REPS1 interaction partners in mouse C2C12 myotubes by anti-FLAG pull-down

REPS1 (RalBP1-associated Eps domain-containing protein 1) is a vesicle-associated protein phosphorylated at Ser709 in human skeletal muscle after both insulin and exercise, partly through p90 ribosomal S6 kinase (RSK). To find its binding partners, FLAG-tagged REPS1 or a FLAG-only control was expressed by viral transduction in differentiated mouse C2C12 myotubes. Anti-FLAG immunoprecipitates from serum-starved cells were then compared by label-free mass spectrometry.

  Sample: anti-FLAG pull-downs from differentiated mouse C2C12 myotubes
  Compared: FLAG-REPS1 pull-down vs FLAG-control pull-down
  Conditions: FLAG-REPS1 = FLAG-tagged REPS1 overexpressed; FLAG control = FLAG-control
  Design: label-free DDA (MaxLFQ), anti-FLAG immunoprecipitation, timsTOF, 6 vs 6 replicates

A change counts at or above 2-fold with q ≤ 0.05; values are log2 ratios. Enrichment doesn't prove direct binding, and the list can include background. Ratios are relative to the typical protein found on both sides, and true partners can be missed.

Of 1200 proteins compared, 9 were enriched.

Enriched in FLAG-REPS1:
RalBP1-associated Eps domain-containing protein 1 (Reps1) [O54916]: +4.3, 6/6 agree; AP-2 complex subunit alpha-1 (Ap2a1) [P17426]: +1.9, 6/6 agree; AP-2 complex subunit beta (Ap2b1) [Q9DBG3]: +1.7, 6/6 agree; AP-2 complex subunit mu (Ap2m1) [P84091]: +1.6, 6/6 agree; AP-2 complex subunit sigma (Ap2s1) [P62743]: +1.5, 6/6 agree; AP-2 complex subunit alpha-2 (Ap2a2) [P17427]: +1.5, 6/6 agree; Rho GTPase-activating protein 10 (Arhgap10) [Q6Y5D8]: +1.3, 6/6 agree.

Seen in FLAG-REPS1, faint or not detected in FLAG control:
RalA-binding protein 1 (Ralbp1) [Q62172]: 6/6 replicates; AP2-associated protein kinase 1 (Aak1) [Q3UHJ0]: 6/6 replicates.

All AP-2 clathrin adaptor subunits (both alpha isoforms, beta, mu and sigma) co-purify with REPS1, along with the AP-2-associated kinase AAK1 and the Ral effector RALBP1, a known REPS1 partner. Together these point to links with both endocytic and exocytic vesicle machinery. Because REPS1 was overexpressed and pull-downs also capture indirect binders, not every enriched protein need contact REPS1 directly.